# CG9135 – CG9135 protein in Drosophila melanogaster

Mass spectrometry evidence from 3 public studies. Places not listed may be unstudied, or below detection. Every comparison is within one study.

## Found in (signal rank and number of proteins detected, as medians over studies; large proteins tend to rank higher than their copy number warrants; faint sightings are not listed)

- S2R+ cells: no. 1200 of 4200 (1 study)
- whole body: no. 1300 of 3100 (1 study)

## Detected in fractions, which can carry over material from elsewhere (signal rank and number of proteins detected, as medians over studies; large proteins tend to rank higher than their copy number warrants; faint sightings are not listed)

- embryo, nucleus: no. 760 of 3600 (1 study)